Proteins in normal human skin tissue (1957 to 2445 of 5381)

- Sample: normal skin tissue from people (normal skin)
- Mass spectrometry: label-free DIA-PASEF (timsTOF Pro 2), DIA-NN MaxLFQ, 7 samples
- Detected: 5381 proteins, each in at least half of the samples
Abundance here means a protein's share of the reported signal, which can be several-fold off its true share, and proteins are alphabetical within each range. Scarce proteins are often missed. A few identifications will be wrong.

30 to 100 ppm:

| symbol | protein name |
| --- | --- |
| AAMDC | Mth938 domain-containing protein |
| AARS2 | Alanine--tRNA ligase, mitochondrial |
| AARSD1 | Alanyl-tRNA editing protein Aarsd1 |
| ABCA12 | Glucosylceramide transporter ABCA12 |
| ABCA8 | ABC-type organic anion transporter ABCA8 |
| ABHD10 | Palmitoyl-protein thioesterase ABHD10, mitochondrial |
| ABI1 | Abl interactor 1 |
| ABR | Active breakpoint cluster region-related protein |
| ACAD8 | Isobutyryl-CoA dehydrogenase, mitochondrial |
| ACE | Angiotensin-converting enzyme |
| ACP2 | Lysosomal acid phosphatase |
| ACP3 | Prostatic acid phosphatase |
| ACSF2 | Medium-chain acyl-CoA ligase ACSF2, mitochondrial |
| ACSL3 | Fatty acid CoA ligase Acsl3 |
| ACSL4 | Long-chain-fatty-acid--CoA ligase 4 |
| ADAM10 | Disintegrin and metalloproteinase domain-containing protein 10 |
| ADI1 | Acireductone dioxygenase |
| ADISSP | Adipose-secreted signaling protein |
| ADRM1 | Proteasomal ubiquitin receptor ADRM1 |
| AGK | Acylglycerol kinase, mitochondrial |
| AKAP12 | A-kinase anchor protein 12 |
| ALOX5AP | Arachidonate 5-lipoxygenase-activating protein |
| AMPD2 | AMP deaminase 2 |
| ANG | Angiogenin |
| ANK2 | Ankyrin-2 |
| ANKHD1 | Ankyrin repeat and KH domain-containing protein 1 |
| AP1M2 | AP-1 complex subunit mu-2 |
| AP1S1 | AP-1 complex subunit sigma-1A |
| AP3M1 | AP-3 complex subunit mu-1 |
| APEH | Acylamino-acid-releasing enzyme |
| APOL2 | Apolipoprotein L2 |
| APOO | MICOS complex subunit MIC26 |
| APPL2 | DCC-interacting protein 13-beta |
| AQR | RNA helicase aquarius |
| ARAP1 | Arf-GAP with Rho-GAP domain, ANK repeat and PH domain-containing protein 1 |
| ARL2 | ADP-ribosylation factor-like protein 2 |
| ARPIN | Arpin |
| ATG7 | Ubiquitin-like modifier-activating enzyme ATG7 |
| ATP2A3 | Sarcoplasmic/endoplasmic reticulum calcium ATPase 3 |
| ATP6V0D1 | V-type proton ATPase subunit d 1 |
| ATP6V1C1 | V-type proton ATPase subunit C 1 |
| ATP6V1E1 | V-type proton ATPase subunit E 1 |
| ATP6V1F | V-type proton ATPase subunit F |
| ATXN10 | Ataxin-10 |
| ATXN2L | Ataxin-2-like protein |
| BABAM2 | BRISC and BRCA1-A complex member 2 |
| BAIAP2 | BAR/IMD domain-containing adapter protein 2 |
| BAK1 | Bcl-2 homologous antagonist/killer |
| BCL2L13 | Bcl-2-like protein 13 |
| BCLAF1 | Bcl-2-associated transcription factor 1 |
| BST1 | ADP-ribosyl cyclase/cyclic ADP-ribose hydrolase 2 |
| C11orf54 | Ester hydrolase C11orf54 |
| C2 | Complement C2 |
| CACNA2D1 | Voltage-dependent calcium channel subunit alpha-2/delta-1 |
| CACYBP | Calcyclin-binding protein |
| CAP2 | Adenylyl cyclase-associated protein 2 |
| CAPS | Calcyphosin |
| CASK | Peripheral plasma membrane protein CASK |
| CAVIN2 | Caveolae-associated protein 2 |
| CBR4 | 3-oxoacyl-[acyl-carrier-protein] reductase |
| CC2D1A | Coiled-coil and C2 domain-containing protein 1A |
| CD14 | Monocyte differentiation antigen CD14 |
| CD151 | CD151 antigen |
| CD2AP | CD2-associated protein |
| CD34 | Hematopoietic progenitor cell antigen CD34 |
| CD82 | CD82 antigen |
| CD93 | Complement component C1q receptor |
| CDH5 | Cadherin-5 |
| CDK5RAP3 | CDK5 regulatory subunit-associated protein 3 |
| CHMP1A | Charged multivesicular body protein 1a |
| CHMP2B | Charged multivesicular body protein 2b |
| CKAP5 | Cytoskeleton-associated protein 5 |
| CLIP1 | CAP-Gly domain-containing linker protein 1 |
| CLPTM1 | Putative lipid scramblase CLPTM1 |
| CMAS | N-acylneuraminate cytidylyltransferase |
| CNOT10 | CCR4-NOT transcription complex subunit 10 |
| CNPY2 | Protein canopy homolog 2 |
| COASY | Bifunctional coenzyme A synthase |
| COL21A1 | Collagen alpha-1(XXI) chain |
| COL6A6 | Collagen alpha-6(VI) chain |
| COLEC12 | Collectin-12 |
| COMMD4 | COMM domain-containing protein 4 |
| COMMD7 | COMM domain-containing protein 7 |
| COMT | Catechol O-methyltransferase |
| COPE | Coatomer subunit epsilon |
| COPS3 | COP9 signalosome complex subunit 3 |
| COPS7A | COP9 signalosome complex subunit 7a |
| CORO7 | Coronin-7 |
| COTL1 | Coactosin-like protein |
| CPSF7 | Cleavage and polyadenylation specificity factor subunit 7 |
| CPT1A | Carnitine O-palmitoyltransferase 1, liver isoform |
| CREB1 | Cyclic AMP-responsive element-binding protein 1 |
| CRIP2 | Cysteine-rich protein 2 |
| CRISPLD2 | Cysteine-rich secretory protein LCCL domain-containing 2 |
| CRYBG1 | Beta/gamma crystallin domain-containing protein 1 |
| CSK | Tyrosine-protein kinase CSK |
| CSPG4 | Chondroitin sulfate proteoglycan 4 |
| CUL4B | Cullin-4B |
| CXCL12 | Stromal cell-derived factor 1 |
| CXXC1 | CXXC-type zinc finger protein 1 |
| CYBB | NADPH oxidase 2 |
| CYP27A1 | Sterol 26-hydroxylase, mitochondrial |
| CZIB | CXXC motif containing zinc binding protein |
| DAP3 | Small ribosomal subunit protein mS29 |
| DARS2 | Aspartate--tRNA ligase, mitochondrial |
| DCAKD | Dephospho-CoA kinase domain-containing protein |
| DCPS | m7GpppX diphosphatase |
| DCTN4 | Dynactin subunit 4 |
| DDX23 | Probable ATP-dependent RNA helicase DDX23 |
| DDX60 | Probable ATP-dependent RNA helicase DDX60 |
| DERA | Deoxyribose-phosphate aldolase |
| DGKA | Diacylglycerol kinase alpha |
| DHRS4 | Dehydrogenase/reductase SDR family member 4 |
| DHRS7 | Dehydrogenase/reductase SDR family member 7 |
| DIAPH2 | Protein diaphanous homolog 2 |
| DIS3 | Exosome complex exonuclease RRP44 |
| DMD | Dystrophin |
| DNAJB2 | DnaJ homolog subfamily B member 2 |
| DNAJC13 | DnaJ homolog subfamily C member 13 |
| DNAJC7 | DnaJ homolog subfamily C member 7 |
| DOCK1 | Dedicator of cytokinesis protein 1 |
| DOCK9 | Dedicator of cytokinesis protein 9 |
| DPM3 | Dolichol-phosphate mannosyltransferase subunit 3 |
| DRAP1 | Dr1-associated corepressor |
| DSG2 | Desmoglein-2 |
| DTYMK | Thymidylate kinase |
| ECPAS | Proteasome adapter and scaffold protein ECM29 |
| EEF1E1 | Eukaryotic translation elongation factor 1 epsilon-1 |
| EIF5B | Eukaryotic translation initiation factor 5B |
| ELP3 | Elongator complex protein 3 |
| ENDOD1 | Endonuclease domain-containing 1 protein |
| ENO2 | Gamma-enolase |
| ENSA | Alpha-endosulfine |
| EPHX2 | Bifunctional epoxide hydrolase 2 |
| EPS15 | Epidermal growth factor receptor substrate 15 |
| EPS8L1 | Epidermal growth factor receptor kinase substrate 8-like protein 1 |
| ERI3 | ERI1 exoribonuclease 3 |
| EXOC2 | Exocyst complex component 2 |
| EXOC3 | Exocyst complex component 3 |
| EXOC5 | Exocyst complex component 5 |
| EXOC7 | Exocyst complex component 7 |
| F12 | Coagulation factor XII |
| F9 | Coagulation factor IX |
| FABP3 | Fatty acid-binding protein, heart |
| FCGBP | IgGFc-binding protein |
| FKBP11 | Peptidyl-prolyl cis-trans isomerase FKBP11 |
| FKBP7 | Peptidyl-prolyl cis-trans isomerase FKBP7 |
| FNTA | Protein farnesyltransferase/geranylgeranyltransferase type-1 subunit alpha |
| FRYL | Protein furry homolog-like |
| FXN | Frataxin, mitochondrial |
| FXR1 | RNA-binding protein FXR1 |
| GAMT | Guanidinoacetate N-methyltransferase |
| GBP2 | Guanylate-binding protein 2 |
| GBP6 | Guanylate-binding protein 6 |
| GFPT1 | Glutamine--fructose-6-phosphate aminotransferase [isomerizing] 1 |
| GIPC1 | PDZ domain-containing protein GIPC1 |
| GLB1 | Beta-galactosidase |
| GLG1 | Golgi apparatus protein 1 |
| GLRX | Glutaredoxin-1 |
| GMFB | Glia maturation factor beta |
| GNA13 | Guanine nucleotide-binding protein subunit alpha-13 |
| GNL1 | Guanine nucleotide-binding protein-like 1 |
| GORASP2 | Golgi reassembly-stacking protein 2 |
| GPAA1 | GPI-anchor transamidase component GPAA1 |
| GPD1L | Glycerol-3-phosphate dehydrogenase 1-like protein |
| GPX8 | Probable glutathione peroxidase 8 |
| GRPEL1 | GrpE protein homolog 1, mitochondrial |
| GSDMC | Gasdermin-C |
| GSPT1 | Eukaryotic peptide chain release factor GTP-binding subunit ERF3A |
| GSTM5 | Glutathione S-transferase Mu 5 |
| GTF2F2 | General transcription factor IIF subunit 2 |
| GUK1 | Guanylate kinase |
| GUSB | Beta-glucuronidase |
| HAGH | Hydroxyacylglutathione hydrolase, mitochondrial |
| HCFC1 | Host cell factor 1 |
| HDAC6 | Protein deacetylase HDAC6 |
| HGS | Hepatocyte growth factor-regulated tyrosine kinase substrate |
| HIBCH | 3-hydroxyisobutyryl-CoA hydrolase, mitochondrial |
| HINT1 | Adenosine 5'-monophosphoramidase HINT1 |
| HINT2 | Adenosine 5'-monophosphoramidase HINT2 |
| HMGCS2 | Hydroxymethylglutaryl-CoA synthase, mitochondrial |
| HNRNPF | Heterogeneous nuclear ribonucleoprotein F |
| HNRNPH2 | Heterogeneous nuclear ribonucleoprotein H2 |
| HPCAL1 | Hippocalcin-like protein 1 |
| HPGDS | Hematopoietic prostaglandin D synthase |
| HRAS | GTPase HRas |
| HS1BP3 | HCLS1-binding protein 3 |
| HSD17B11 | Estradiol 17-beta-dehydrogenase 11 |
| HSPA12A | Heat shock 70 kDa protein 12A |
| HSPA12B | Heat shock 70 kDa protein 12B |
| HSPBP1 | Hsp70-binding protein 1 |
| ICAM3 | Intercellular adhesion molecule 3 |
| IDH3A | Isocitrate dehydrogenase [NAD] subunit alpha, mitochondrial |
| IDH3B | Isocitrate dehydrogenase [NAD] subunit beta, mitochondrial |
| IGF2R | Cation-independent mannose-6-phosphate receptor |
| IGFALS | Insulin-like growth factor-binding protein complex acid labile subunit |
| IGHG4 | Immunoglobulin heavy constant gamma 4 |
| IGHV1-3 | Immunoglobulin heavy variable 1-3 |
| IGHV3-38 | Probable non-functional immunoglobulin heavy variable 3-38 |
| IGHV3-64D | Immunoglobulin heavy variable 3-64D |
| IGLV3-10 | Immunoglobulin lambda variable 3-10 |
| IGLV7-46/IGLV7-43 | Immunoglobulin lambda variable 7-46 |
| IGLV8-61 | Immunoglobulin lambda variable 8-61 |
| IL36RN | Interleukin-36 receptor antagonist protein |
| INPP5D | Phosphatidylinositol 3,4,5-trisphosphate 5-phosphatase 1 |
| ISLR | Immunoglobulin superfamily containing leucine-rich repeat protein |
| ISYNA1 | Inositol-3-phosphate synthase 1 |
| ITCH | E3 ubiquitin-protein ligase Itchy homolog |
| ITIH3 | Inter-alpha-trypsin inhibitor heavy chain H3 |
| JPT2 | Jupiter microtubule associated homolog 2 |
| KPRP | Keratinocyte proline-rich protein |
| KRT17 | Keratin, type I cytoskeletal 17 |
| KYAT3 | Kynurenine--oxoglutarate transaminase 3 |
| LAMB3 | Laminin subunit beta-3 |
| LAMC2 | Laminin subunit gamma-2 |
| LAMP2 | Lysosome-associated membrane glycoprotein 2 |
| LGALS9 | Galectin-9 |
| LGALSL | Galectin-related protein |
| LIG3 | DNA ligase 3 |
| LIN7C | Protein lin-7 homolog C |
| LLGL2 | LLGL scribble cell polarity complex component 2 |
| LMCD1 | LIM and cysteine-rich domains protein 1 |
| LPAR1 | Lysophosphatidic acid receptor 1 |
| LRRC40 | Leucine-rich repeat-containing protein 40 |
| LRRFIP1 | Leucine-rich repeat flightless-interacting protein 1 |
| LSP1 | Lymphocyte-specific protein 1 |
| LTBP2 | Latent-transforming growth factor beta-binding protein 2 |
| LUC7L2 | Putative RNA-binding protein Luc7-like 2 |
| LYN | Tyrosine-protein kinase Lyn |
| LZIC | Protein LZIC |
| LZTFL1 | Leucine zipper transcription factor-like protein 1 |
| MACROD1 | ADP-ribose glycohydrolase MACROD1 |
| MAP2K4 | Dual specificity mitogen-activated protein kinase kinase 4 |
| MAP3K20 | Mitogen-activated protein kinase kinase kinase 20 |
| MATN2 | Matrilin-2 |
| MCCC1 | Methylcrotonoyl-CoA carboxylase subunit alpha, mitochondrial |
| MCCC2 | Methylcrotonoyl-CoA carboxylase beta chain, mitochondrial |
| MCM2 | DNA replication licensing factor MCM2 |
| MCM3 | DNA replication licensing factor MCM3 |
| MCM7 | DNA replication licensing factor MCM7 |
| MCU | Calcium uniporter protein, mitochondrial |
| METAP1 | Methionine aminopeptidase 1 |
| METAP2 | Methionine aminopeptidase 2 |
| MGAT1 | Alpha-1,3-mannosyl-glycoprotein 2-beta-N-acetylglucosaminyltransferase |
| MICAL1 | [F-actin]-monooxygenase MICAL1 |
| MMRN1 | Multimerin-1 |
| MOB1B/MOB1A | MOB kinase activator 1B |
| MON2 | Protein MON2 homolog |
| MOV10 | Helicase MOV-10 |
| MPO | Myeloperoxidase |
| MRPL21 | Large ribosomal subunit protein bL21m |
| MRPS22 | Small ribosomal subunit protein mS22 |
| MRPS7 | Small ribosomal subunit protein uS7m |
| MT-ATP8 | ATP synthase F(0) complex subunit 8 |
| MYO18A | Unconventional myosin-XVIIIa |
| NAT10 | RNA cytidine acetyltransferase |
| NCALD | Neurocalcin-delta |
| NCLN | BOS complex subunit NCLN |
| NDRG3 | Protein NDRG3 |
| NDUFA12 | NADH dehydrogenase [ubiquinone] 1 alpha subcomplex subunit 12 |
| NDUFA5 | NADH dehydrogenase [ubiquinone] 1 alpha subcomplex subunit 5 |
| NDUFB5 | NADH dehydrogenase [ubiquinone] 1 beta subcomplex subunit 5, mitochondrial |
| NDUFB9 | NADH dehydrogenase [ubiquinone] 1 beta subcomplex subunit 9 |
| NISCH | Nischarin |
| NLRX1 | NLR family member X1 |
| NME3 | Nucleoside diphosphate kinase 3 |
| NOL3 | Nucleolar protein 3 |
| NOMO1 | BOS complex subunit NOMO1 |
| NOP56 | Nucleolar protein 56 |
| NQO2 | Ribosyldihydronicotinamide dehydrogenase [quinone] |
| NSUN2 | RNA cytosine C(5)-methyltransferase NSUN2 |
| NT5C | 5'(3')-deoxyribonucleotidase, cytosolic type |
| NT5DC1 | 5'-nucleotidase domain-containing protein 1 |
| NUDCD1 | NudC domain-containing protein 1 |
| NUDCD2 | NudC domain-containing protein 2 |
| NUDT4 | Diphosphoinositol polyphosphate phosphohydrolase 2 |
| NUP153 | Nuclear pore complex protein Nup153 |
| NUP205 | Nuclear pore complex protein Nup205 |
| NUP210L | Nuclear pore membrane glycoprotein 210-like |
| NUP37 | Nucleoporin Nup37 |
| NUP88 | Nuclear pore complex protein Nup88 |
| NUP93 | Nuclear pore complex protein Nup93 |
| OAS2 | 2'-5'-oligoadenylate synthase 2 |
| OAT | Ornithine aminotransferase, mitochondrial |
| OCIAD1 | OCIA domain-containing protein 1 |
| OCIAD2 | OCIA domain-containing protein 2 |
| OPA1 | Dynamin-like GTPase OPA1, mitochondrial |
| OS9 | Protein OS-9 |
| OSBP | Oxysterol-binding protein 1 |
| OXSR1 | Serine/threonine-protein kinase OSR1 |
| P4HA1 | Prolyl 4-hydroxylase subunit alpha-1 |
| PACSIN3 | Protein kinase C and casein kinase substrate in neurons protein 3 |
| PAK1 | Serine/threonine-protein kinase PAK 1 |
| PAK2 | Serine/threonine-protein kinase PAK 2 |
| PALS2 | Protein PALS2 |
| PARD3 | Partitioning defective 3 homolog |
| PC | Pyruvate carboxylase, mitochondrial |
| PDCD5 | Programmed cell death protein 5 |
| PDE12 | 2',5'-phosphodiesterase 12 |
| PDGFRB | Platelet-derived growth factor receptor beta |
| PEF1 | Peflin |
| PFDN4 | Prefoldin subunit 4 |
| PGGT1B | Geranylgeranyl transferase type-1 subunit beta |
| PGP | Glycerol-3-phosphate phosphatase |
| PGRMC2 | Membrane-associated progesterone receptor component 2 |
| PHPT1 | 14 kDa phosphohistidine phosphatase |
| PHYKPL | 5-phosphohydroxy-L-lysine phospho-lyase |
| PICALM | Phosphatidylinositol-binding clathrin assembly protein |
| PIP4K2C | Phosphatidylinositol 5-phosphate 4-kinase type-2 gamma |
| PLA2G4B | Cytosolic phospholipase A2 beta |
| PLCB3 | 1-phosphatidylinositol 4,5-bisphosphate phosphodiesterase beta-3 |
| PLEKHO2 | Pleckstrin homology domain-containing family O member 2 |
| PLOD3 | Multifunctional procollagen lysine hydroxylase and glycosyltransferase LH3 |
| PLSCR1 | Phospholipid scramblase 1 |
| PLVAP | Plasmalemma vesicle-associated protein |
| PLXDC2 | Plexin domain-containing protein 2 |
| PMPCA | Mitochondrial-processing peptidase subunit alpha |
| PMVK | Phosphomevalonate kinase |
| PNPT1 | Polyribonucleotide nucleotidyltransferase 1, mitochondrial |
| PODXL | Podocalyxin |
| POLR2C | DNA-directed RNA polymerase II subunit RPB3 |
| PPAT | Amidophosphoribosyltransferase |
| PPIH | Peptidyl-prolyl cis-trans isomerase H |
| PPIL1 | Peptidyl-prolyl cis-trans isomerase-like 1 |
| PPP1R12A | Protein phosphatase 1 regulatory subunit 12A |
| PPP1R13L | RelA-associated inhibitor |
| PPP2R5A | Serine/threonine-protein phosphatase 2A 56 kDa regulatory subunit alpha isoform |
| PPP2R5E | Serine/threonine-protein phosphatase 2A 56 kDa regulatory subunit epsilon isoform |
| PPP4C | Serine/threonine-protein phosphatase 4 catalytic subunit |
| PRAF2 | PRA1 family protein 2 |
| PRCP | Lysosomal Pro-X carboxypeptidase |
| PRKAR2A | cAMP-dependent protein kinase type II-alpha regulatory subunit |
| PRKRA | Interferon-inducible double-stranded RNA-dependent protein kinase activator A |
| PRPF40A | Pre-mRNA-processing factor 40 homolog A |
| PRPF6 | Pre-mRNA-processing factor 6 |
| PRPH | Peripherin |
| PSAPL1 | Proactivator polypeptide-like 1 |
| PSMD4 | 26S proteasome non-ATPase regulatory subunit 4 |
| PTGIS | Prostacyclin synthase |
| PTGR1 | Prostaglandin reductase 1 |
| PTPN1 | Tyrosine-protein phosphatase non-receptor type 1 |
| PTPN6 | Tyrosine-protein phosphatase non-receptor type 6 |
| PTRHD1 | Putative peptidyl-tRNA hydrolase PTRHD1 |
| PUS7 | Pseudouridylate synthase 7 homolog |
| QDPR | Dihydropteridine reductase |
| QKI | KH domain-containing RNA-binding protein QKI |
| QNG1 | Queuosine 5'-phosphate N-glycosylase/hydrolase |
| QSOX1 | Sulfhydryl oxidase 1 |
| RAB3GAP2 | Rab3 GTPase-activating protein non-catalytic subunit |
| RAD21 | Double-strand-break repair protein rad21 homolog |
| RBM12 | RNA-binding protein 12 |
| RBP1 | Retinol-binding protein 1 |
| RDX | Radixin |
| RELA | Transcription factor p65 |
| REPS1 | RalBP1-associated Eps domain-containing protein 1 |
| RETSAT | All-trans-retinol 13,14-reductase |
| RHEB | GTP-binding protein Rheb |
| RHOT1 | Mitochondrial Rho GTPase 1 |
| RHOT2 | Mitochondrial Rho GTPase 2 |
| RIC8A | Chaperone Ric-8A |
| RIPOR1 | Rho family-interacting cell polarization regulator 1 |
| RNF213 | E3 ubiquitin-protein ligase RNF213 |
| ROCK1 | Rho-associated protein kinase 1 |
| RPA2 | Replication protein A 32 kDa subunit |
| RPL21 | Large ribosomal subunit protein eL21 |
| RPL24 | Large ribosomal subunit protein eL24 |
| RPL31 | Large ribosomal subunit protein eL31 |
| RPS19 | Small ribosomal subunit protein eS19 |
| RRM1 | Ribonucleoside-diphosphate reductase large subunit |
| RUFY1 | RUN and FYVE domain-containing protein 1 |
| SAE1 | SUMO-activating enzyme subunit 1 |
| SCCPDH | Saccharopine dehydrogenase-like oxidoreductase |
| SCFD1 | Sec1 family domain-containing protein 1 |
| SCRIB | Protein scribble homolog |
| SDF2L1 | Stromal cell-derived factor 2-like protein 1 |
| SDR16C5 | Epidermal retinol dehydrogenase 2 |
| SEC23B | Protein transport protein Sec23B |
| SEC23IP | SEC23-interacting protein |
| SELENOP | Selenoprotein P |
| SEPTIN8 | Septin-8 |
| SERPINA7 | Thyroxine-binding globulin |
| SERPINB2 | Plasminogen activator inhibitor 2 |
| SF3A2 | Splicing factor 3A subunit 2 |
| SF3A3 | Splicing factor 3A subunit 3 |
| SF3B5 | Splicing factor 3B subunit 5 |
| SFRP1 | Secreted frizzled-related protein 1 |
| SFXN1 | Sideroflexin-1 |
| SGCB | Beta-sarcoglycan |
| SGPL1 | Sphingosine-1-phosphate lyase 1 |
| SGTA | Small glutamine-rich tetratricopeptide repeat-containing protein alpha |
| SH3BP1 | SH3 domain-binding protein 1 |
| SH3KBP1 | SH3 domain-containing kinase-binding protein 1 |
| SH3PXD2B | SH3 and PX domain-containing protein 2B |
| SIAE | Sialate O-acetylesterase |
| SIRPA | Tyrosine-protein phosphatase non-receptor type substrate 1 |
| SLC27A3 | Long-chain fatty acid transport protein 3 |
| SLC27A4 | Long-chain fatty acid transport protein 4 |
| SLC30A7 | Zinc transporter 7 |
| SLC35A4 | SLC35A4 upstream open reading frame protein |
| SMAD2 | Mothers against decapentaplegic homolog 2 |
| SMARCE1 | SWI/SNF-related matrix-associated actin-dependent regulator of chromatin subfamily E member 1 |
| SMC1A | Structural maintenance of chromosomes protein 1A |
| SMIM20 | Small integral membrane protein 20 |
| SMS | Spermine synthase |
| SNF8 | Vacuolar-sorting protein SNF8 |
| SNRPB2 | U2 small nuclear ribonucleoprotein B'' |
| SNRPD1 | Small nuclear ribonucleoprotein Sm D1 |
| SNX17 | Sorting nexin-17 |
| SNX18 | Sorting nexin-18 |
| SNX27 | Sorting nexin-27 |
| SON | Protein SON |
| SORBS2 | Sorbin and SH3 domain-containing protein 2 |
| SPINT1 | Kunitz-type protease inhibitor 1 |
| SPRR2F | Small proline-rich protein 2F |
| SPRYD3 | SPRY domain-containing protein 3 |
| SPRYD4 | SPRY domain-containing protein 4 |
| SRC | Proto-oncogene tyrosine-protein kinase Src |
| SRP68 | Signal recognition particle subunit SRP68 |
| SRPK2 | SRSF protein kinase 2 |
| SRPRA | Signal recognition particle receptor subunit alpha |
| SRPRB | Signal recognition particle receptor subunit beta |
| SRRT | Serrate RNA effector molecule homolog |
| SRSF5 | Serine/arginine-rich splicing factor 5 |
| STAP2 | Signal-transducing adaptor protein 2 |
| STIM1 | Stromal interaction molecule 1 |
| STK26 | Serine/threonine-protein kinase 26 |
| STRN | Striatin |
| STXBP3 | Syntaxin-binding protein 3 |
| SUGT1 | Protein SGT1 homolog |
| SULT1E1 | Sulfotransferase 1E1 |
| SUPT5H | Transcription elongation factor SPT5 |
| SUSD2 | Sushi domain-containing protein 2 |
| SYNE1 | Nesprin-1 |
| SYNE3 | Nesprin-3 |
| SYNGR1 | Synaptogyrin-1 |
| TACC2 | Transforming acidic coiled-coil-containing protein 2 |
| TACSTD2 | Tumor-associated calcium signal transducer 2 |
| TBC1D9B | TBC1 domain family member 9B |
| TBCD | Tubulin-specific chaperone D |
| TCERG1 | Transcription elongation regulator 1 |
| TEX264 | Testis-expressed protein 264 |
| TGFB1I1 | Transforming growth factor beta-1-induced transcript 1 protein |
| TGM1 | Protein-glutamine gamma-glutamyltransferase K |
| THBS2 | Thrombospondin-2 |
| THEM6 | Protein THEM6 |
| THOC2 | THO complex subunit 2 |
| THUMPD1 | THUMP domain-containing protein 1 |
| TIMM22 | Mitochondrial import inner membrane translocase subunit Tim22 |
| TIMM8A | Mitochondrial import inner membrane translocase subunit Tim8 A |
| TIMM9 | Mitochondrial import inner membrane translocase subunit Tim9 |
| TIMP3 | Metalloproteinase inhibitor 3 |
| TINAGL1 | Tubulointerstitial nephritis antigen-like |
| TJP1 | Tight junction protein 1 |
| TLE3 | Transducin-like enhancer protein 3 |
| TMCO1 | Calcium load-activated calcium channel |
| TMEM119 | Transmembrane protein 119 |
| TMEM167A | Protein kish-A |
| TMEM70 | Transmembrane protein 70, mitochondrial |
| TMOD2 | Tropomodulin-2 |
| TNPO3 | Transportin-3 |
| TOP1 | DNA topoisomerase 1 |
| TPP1 | Tripeptidyl-peptidase 1 |
| TPT1 | Translationally-controlled tumor protein |
| TRA2A | Transformer-2 protein homolog alpha |
| TREX2 | Three prime repair exonuclease 2 |
| TRIM21 | E3 ubiquitin-protein ligase TRIM21 |
| TRIP12 | E3 ubiquitin-protein ligase TRIP12 |
| TRMT10C | tRNA methyltransferase 10 homolog C |
| TRNT1 | CCA tRNA nucleotidyltransferase 1, mitochondrial |
| TUBGCP2 | Gamma-tubulin complex component 2 |
| TUFT1 | Tuftelin |
| UAP1 | UDP-N-acetylhexosamine pyrophosphorylase |
| UBA3 | NEDD8-activating enzyme E1 catalytic subunit |
| UBE4A | Ubiquitin conjugation factor E4 A |
| UBR4 | E3 ubiquitin-protein ligase UBR4 |
| UCHL1 | Ubiquitin carboxyl-terminal hydrolase isozyme L1 |
| UCHL3 | Ubiquitin carboxyl-terminal hydrolase isozyme L3 |
| UMPS | Uridine 5'-monophosphate synthase |
| UQCRH | Cytochrome b-c1 complex subunit 6, mitochondrial |
| USP47 | Ubiquitin carboxyl-terminal hydrolase 47 |
| VAPB | Vesicle-associated membrane protein-associated protein B/C |
| VASN | Vasorin |
| VPS26B | Vacuolar protein sorting-associated protein 26B |
| VPS35L | VPS35 endosomal protein-sorting factor-like |
| VSNL1 | Visinin-like protein 1 |
| WASHC5 | WASH complex subunit 5 |
| WDFY1 | WD repeat and FYVE domain-containing protein 1 |
| WDR13 | WD repeat-containing protein 13 |
| WDR48 | WD repeat-containing protein 48 |